== Escherichia coli glpB (Anaerobic glycerol-3-phosphate dehydrogenase subunit B) [P13033] ==

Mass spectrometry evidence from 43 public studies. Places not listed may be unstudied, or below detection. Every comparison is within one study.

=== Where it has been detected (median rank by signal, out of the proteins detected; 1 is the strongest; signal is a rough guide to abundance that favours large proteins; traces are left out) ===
  cultured cells — rank 620 of 1900 (34 studies, middle half 500 to 820)
  adhered cells — rank 520 of 1000 (1 study)
  biofilm — rank 810 of 2400 (1 study)
  cultured cells (Escherichia coli with Eggerthella lenta) — rank 610 of 1300 (1 study)
  cultured cells (Escherichia coli with Escherichia virus T7) — rank 1200 of 2700 (1 study)
  cultured cells (Escherichia coli with Escherichia phage hildybeyeler) — rank 1200 of 2400 (1 study)
  biofilm (Proteus mirabilis with Escherichia coli) — rank 3600 of 5300 (1 study)
  biofilm (Proteus mirabilis with Escherichia coli with Enterococcus faecalis) — rank 4000 of 5700 (1 study)

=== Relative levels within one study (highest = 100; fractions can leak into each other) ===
  fractions of cultured cells: membrane vesicles, gradient fraction 8 100, membrane vesicles 94, membrane vesicles, gradient fraction 10 77, membrane vesicles, gradient fraction 7 73, down to membrane vesicles, gradient fraction 3 43

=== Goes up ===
  carbon starvation (4 h in M9 salts without carbon) vs exponential growth in LB, in Escherichia coli K-12 cultures grown in LB: 2.2× (n=2)
  early stationary phase vs exponential phase, in Escherichia coli K-12 DH5α cells grown in M9LB medium: 2.9× (n=3)

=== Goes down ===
  L31 deletion vs wild type, in Escherichia coli K-12 MG1655 cells: 5.2× (n=3)
  CP4-57 prophage deletion vs wild type, both with pMW118 vector, in Escherichia coli BW25113 cultures carrying the pMW118 vector: 1.8× (n=3)
  ssrA deletion vs wild type, both with pMW118 vector, in Escherichia coli BW25113 cultures carrying the pMW118 vector: 1.9× (n=3)
  CP4-57 prophage deletion vs wild type, mid-log in LB, in Escherichia coli MG1655 cultures: 1.6× (n=3)
  90 min outgrowth vs stationary phase (0 min), in Escherichia coli K-12 cells growing in LB: 4.4× (n=2)
  exponential phase vs lag phase, in Escherichia coli K-12 DH5α cells grown in M9LB medium: 1.7× (n=3)
  tusA deletion vs wild type, in Escherichia coli BW25113 cells grown anaerobically in LB with nitrate: 1.8× (n=3)
  mnmA deletion vs wild type, in Escherichia coli BW25113 cells grown anaerobically in LB with nitrate: 1.8× (n=3)
  tolC ybjP double deletion vs wild type, stationary phase, in Escherichia coli BW25113 cells grown in Mueller Hinton broth, stationary phase: 1.8× (n=3)

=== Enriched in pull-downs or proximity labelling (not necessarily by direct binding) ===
  phosphohistidine analog probe pull-down vs methyl control probe pull-down, in photoaffinity probe streptavidin pull-downs from Escherichia coli K-12 lysate: 3.1× (n=3)

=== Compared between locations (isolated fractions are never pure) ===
  Tris/SDS-soluble fraction vs Tris-soluble fraction, in Escherichia coli K-12 MG1655 cells grown in LB to early stationary phase: 2× lower (n=3)